**Transketolase (PADG_04604), Paracoccidioides brasiliensis [C1GC82]**

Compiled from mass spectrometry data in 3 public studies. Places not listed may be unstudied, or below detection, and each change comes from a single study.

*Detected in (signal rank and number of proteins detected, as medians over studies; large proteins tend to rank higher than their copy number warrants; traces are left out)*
yeast cells: #79 of 1200 (1 study)
cultured cells: #92 of 1000 (2 studies, 56 to 130)

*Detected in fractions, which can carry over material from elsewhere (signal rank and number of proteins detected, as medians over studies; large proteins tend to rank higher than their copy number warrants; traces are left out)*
cultured cells, extracellular vesicles: #74 of 660 (1 study)